## Tc00.1047053506859.180 Uncharacterized protein in Trypanosoma cruzi

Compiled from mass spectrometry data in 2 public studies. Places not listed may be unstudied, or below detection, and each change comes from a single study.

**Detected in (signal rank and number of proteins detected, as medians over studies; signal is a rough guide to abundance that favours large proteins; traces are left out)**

trypomastigotes; rank 470 of 3400 (1 study)
amastigotes; rank 780 of 4700 (1 study)
cultured cells; rank 760 of 1900 (1 study)
cultured cells; rank 800 of 1900 (1 study)
epimastigotes; rank 1800 of 7500 (1 study)